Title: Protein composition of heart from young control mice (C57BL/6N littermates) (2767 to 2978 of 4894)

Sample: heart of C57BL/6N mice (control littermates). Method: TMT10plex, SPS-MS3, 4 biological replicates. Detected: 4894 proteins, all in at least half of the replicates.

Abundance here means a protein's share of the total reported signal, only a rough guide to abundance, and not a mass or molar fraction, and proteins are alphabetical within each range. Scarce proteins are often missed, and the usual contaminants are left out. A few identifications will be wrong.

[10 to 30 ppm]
gene,name
Abcb10,"ATP-binding cassette sub-family B member 10, mitochondrial"
Ablim3,Actin-binding LIM protein 3
Abracl,Costars family protein ABRACL
Acss2,"Acetyl-coenzyme A synthetase, cytoplasmic"
Adss2,Adenylosuccinate synthetase isozyme 2
Akap7,A-kinase anchor protein 7 isoform gamma
Alkbh5,RNA demethylase ALKBH5
Ankhd1,Ankyrin repeat and KH domain containing 1
Apod,Apolipoprotein D
Appl2,DCC-interacting protein 13-beta
Araf,Serine/threonine-protein kinase A-Raf
Arhgap5,Rho GTPase-activating protein 5
Arid1b,AT-rich interactive domain-containing protein 1B
Arrb1,Beta-arrestin-1
Atp6v0a2,V-type proton ATPase 116 kDa subunit a 2
Bod1l,Biorientation of chromosomes in cell division protein 1-like 1
Bub3,Mitotic checkpoint protein BUB3
Cars2,"Probable cysteine--tRNA ligase, mitochondrial"
Casp3,Caspase-3
Ccdc88a,Girdin
Cdc26,Anaphase-promoting complex subunit CDC26
Cfd,Complement factor D
Cic,Protein capicua homolog
Cnbp,CCHC-type zinc finger nucleic acid binding protein
Cnot2,CCR4-NOT transcription complex subunit 2
Cnst,Consortin
Cog1,Conserved oligomeric Golgi complex subunit 1
Commd1,COMM domain-containing protein 1
Commd6,COMM domain-containing protein 6
Commd9,COMM domain-containing protein 9
Coq4,"Ubiquinone biosynthesis protein COQ4 homolog, mitochondrial"
Cox10,"Protoheme IX farnesyltransferase, mitochondrial"
Cox17,Cytochrome c oxidase copper chaperone
Cox20,"Cytochrome c oxidase assembly protein COX20, mitochondrial"
Cox6a2,"Cytochrome c oxidase subunit 6A2, mitochondrial"
Cpeb2,Cytoplasmic polyadenylation element binding protein 2
Cpsf2,Cleavage and polyadenylation specificity factor subunit 2
Cpsf3,Cleavage and polyadenylation specificity factor subunit 3
Crtc3,CREB-regulated transcription coactivator 3
Csf1r,Macrophage colony-stimulating factor 1 receptor
Cyrib,CYFIP-related Rac1 interactor B
Ddx47,Probable ATP-dependent RNA helicase DDX47
Dmac2,Distal membrane-arm assembly complex protein 2
Dnajc10,DnaJ homolog subfamily C member 10
Dnttip2,Deoxynucleotidyltransferase terminal-interacting protein 2
Dock6,Dedicator of cytokinesis protein 6
Dohh,Deoxyhypusine hydroxylase
Dpysl4,Dihydropyrimidinase-related protein 4
Efnb1,Ephrin-B1
Eif2b3,Translation initiation factor eIF2B subunit gamma
Eif3k,Eukaryotic translation initiation factor 3 subunit K
Eif4e3,Eukaryotic translation initiation factor 4E type 3
Elac2,Zinc phosphodiesterase ELAC protein 2
Elf2,ETS-related transcription factor Elf-2
Esyt2,Extended synaptotagmin-2
Exog,"Nuclease EXOG, mitochondrial"
Fam185a,Protein FAM185A
Fam76b,Protein FAM76B
Fcho2,F-BAR domain only protein 2
Fen1,Flap endonuclease 1
Fkbp5,Peptidyl-prolyl cis-trans isomerase FKBP5
Fmnl1,Formin-like protein 1
Ftsj3,pre-rRNA 2'-O-ribose RNA methyltransferase FTSJ3
Ggct,Gamma-glutamylcyclotransferase
Glt28d2,UDP-N-acetylglucosamine transferase subunit ALG13
Gmppa,Mannose-1-phosphate guanylyltransferase regulatory subunit alpha
Gnai2,Guanine nucleotide-binding protein G(i) subunit alpha-2
Gnas,Guanine nucleotide-binding protein G(s) subunit alpha isoforms short
Gnl2,Nucleolar GTP-binding protein 2
Gtf2e2,General transcription factor IIE subunit 2
Gtf3c5,General transcription factor 3C polypeptide 5
Hdac1,Histone deacetylase 1
Hdac5,Histone deacetylase 5
Hdhd5,Haloacid dehalogenase-like hydrolase domain-containing 5
Igf2bp2,Insulin-like growth factor 2 mRNA-binding protein 2
Ighg3,Ig gamma-3 chain C region
Ilf2,Interleukin enhancer-binding factor 2
Irgq,Immunity-related GTPase family Q protein
Isg15,Ubiquitin-like protein ISG15
Isyna1,Inositol-3-phosphate synthase 1
Itgb4,Integrin beta-4
Kdm1a,Lysine-specific histone demethylase 1A
Kif3a,Kinesin-like protein KIF3A
Kmt2d,Histone-lysine N-methyltransferase 2D
Kpna3,Importin subunit alpha-4
Lgalsl,Galectin-related protein
Lrrc1,Leucine-rich repeat-containing protein 1
Lrrc40,Leucine-rich repeat-containing protein 40
Lsm3,U6 snRNA-associated Sm-like protein LSm3
Lsm7,U6 snRNA-associated Sm-like protein LSm7
Ltbp1,Latent-transforming growth factor beta-binding protein 1
Lyar,Cell growth-regulating nucleolar protein
Lyrm9,LYR motif-containing protein 9
Maged1,Melanoma-associated antigen D1
Map4k5,Mitogen-activated protein kinase kinase kinase kinase 5
Mapkapk3,MAP kinase-activated protein kinase 3
Mark2,Serine/threonine-protein kinase MARK2
Mcl1,Induced myeloid leukemia cell differentiation protein Mcl-1 homolog
Mettl15,12S rRNA N(4)-cytidine methyltransferase METTL15
Mfn2,Mitofusin-2
Morf4l1,Mortality factor 4-like protein 1
Mrps18b,Small ribosomal subunit protein mS40
Mtch1,Mitochondrial carrier homolog 1
Mtg1,Mitochondrial ribosome-associated GTPase 1
Mtmr3,"Phosphatidylinositol-3,5-bisphosphate 3-phosphatase MTMR3"
Naa20,N-alpha-acetyltransferase 20
Nfib,Nuclear factor 1 B-type
Nhsl1,NHS-like protein 1
Nipbl,Nipped-B-like protein
Nob1,RNA-binding protein NOB1
Npc2,NPC intracellular cholesterol transporter 2
Nrp1,Neuropilin-1
Nt5c1a,Cytosolic 5'-nucleotidase 1A
Nudt16,U8 snoRNA-decapping enzyme
Nudt8,Mitochondrial coenzyme A diphosphatase NUDT8
Ogfr,Opioid growth factor receptor
Osbpl11,Oxysterol-binding protein-related protein 11
Parp4,Protein mono-ADP-ribosyltransferase PARP4
Patl1,Protein PAT1 homolog 1
Pcif1,mRNA (2'-O-methyladenosine-N(6)-)-methyltransferase
Pcna,Proliferating cell nuclear antigen
Pde4a,"3',5'-cyclic-AMP phosphodiesterase 4A"
Pdk3,"[Pyruvate dehydrogenase (acetyl-transferring)] kinase isozyme 3, mitochondrial"
Phactr2,Phosphatase and actin regulator
Phf5a,PHD finger-like domain-containing protein 5A
Pih1d1,PIH1 domain-containing protein 1
Ppm1f,Protein phosphatase 1F
Ppp1r14a,Protein phosphatase 1 regulatory subunit 14A
Ppp1r14c,Protein phosphatase 1 regulatory subunit 14C
Ppp1r9b,Neurabin-2
Ppp4r2,Serine/threonine-protein phosphatase 4 regulatory subunit 2
Prmt5,Protein arginine N-methyltransferase 5
Prpf40b,Pre-mRNA-processing factor 40 homolog B
Prpsap1,Phosphoribosyl pyrophosphate synthase-associated protein 1
Psmb6,Proteasome subunit beta type-6
Psmg1,Proteasome assembly chaperone 1
Ptpmt1,Phosphatidylglycerophosphatase and protein-tyrosine phosphatase 1
Q8VE95,UPF0598 protein C8orf82 homolog
Rab1b,Ras-related protein Rab-1B
Rab21,Ras-related protein Rab-21
Rad23a,UV excision repair protein RAD23 homolog A
Raf1,RAF proto-oncogene serine/threonine-protein kinase
Ralgapa1,"Ral GTPase activating protein, alpha subunit 1"
Rap1gds1,Rap1 GTPase-GDP dissociation stimulator 1
Rasa1,Ras GTPase-activating protein 1
Rasl12,Ras-like protein family member 12
Rassf8,Ras association domain-containing protein 8
Rbfa,"Putative ribosome-binding factor A, mitochondrial"
Rcor3,REST corepressor 3
Rgcc,Regulator of cell cycle RGCC
Rgs6,Regulator of G-protein signaling 6
Riok3,Serine/threonine-protein kinase RIO3
Rnasel,2-5A-dependent ribonuclease
Rnpep,Aminopeptidase B
Rpa3,Replication protein A 14 kDa subunit
Rpf2,Ribosome production factor 2 homolog
Rps26,Small ribosomal subunit protein eS26
Sap30bp,SAP30-binding protein
Sash1,SAM and SH3 domain-containing protein 1
Sbf1,Myotubularin-related protein 5
Sco2,"Protein SCO2 homolog, mitochondrial"
Sdhd,"Succinate dehydrogenase [ubiquinone] cytochrome b small subunit, mitochondrial"
Sec62,Translocation protein SEC62
Selenom,Selenoprotein M
Septin5,Septin-5
Sf3b5,Splicing factor 3B subunit 5
Sfn,14-3-3 protein sigma
Sh3d19,SH3 domain-containing protein 19
She,SH2 domain-containing adapter protein E
Shroom4,Protein Shroom4
Slc25a24,Mitochondrial adenyl nucleotide antiporter SLC25A24
Smarcc1,SWI/SNF complex subunit SMARCC1
Smtn,
Snrpc,U1 small nuclear ribonucleoprotein C
Snrpg,Small nuclear ribonucleoprotein G
Spon1,Spondin-1
Srp19,Signal recognition particle 19 kDa protein
Srrm1,Serine/arginine repetitive matrix protein 1
Ssu72,RNA polymerase II subunit A C-terminal domain phosphatase SSU72
Stambp,STAM-binding protein
Taf15,"TAF15 RNA polymerase II, TATA box binding protein (TBP)-associated factor"
Tamm41,"Phosphatidate cytidylyltransferase, mitochondrial"
Tax1bp1,Tax1-binding protein 1 homolog
Tbcc,Tubulin-specific chaperone C
Tcf12,Transcription factor 12
Tgfb1i1,Transforming growth factor beta-1-induced transcript 1 protein
Tha1,L-threonine aldolase
Thoc1,THO complex subunit 1
Thoc7,THO complex subunit 7 homolog
Timm29,Mitochondrial import inner membrane translocase subunit Tim29
Tmsb15l,Thymosin beta 15b like
Tnip1,TNFAIP3-interacting protein 1
Trim63,E3 ubiquitin-protein ligase TRIM63
Trmu,Mitochondrial tRNA-specific 2-thiouridylase 1
Tsen34,tRNA-splicing endonuclease subunit Sen34
Ttc1,Tetratricopeptide repeat protein 1
Ube2v1,Ubiquitin-conjugating enzyme E2 variant 1
Ubqln2,Ubiquilin-2
Wac,WW domain-containing adapter protein with coiled-coil
Wdr13,WD repeat-containing protein 13
Wdr20,WD repeat-containing protein 20
Wdr48,WD repeat-containing protein 48
Wipf1,WAS/WASL-interacting protein family member 1
Xrcc5,X-ray repair cross-complementing protein 5
Ykt6,Synaptobrevin homolog YKT6
Zc2hc1a,Zinc finger C2HC domain-containing protein 1A
Zc3h18,Zinc finger CCCH domain-containing protein 18
Zc3hav1,Zinc finger CCCH-type antiviral protein 1
Zfp292,Zinc finger protein 292
Zfp512b,Zinc finger protein 512B
Zfyve19,Abscission/NoCut checkpoint regulator
Znf207,BUB3-interacting and GLEBS motif-containing protein ZNF207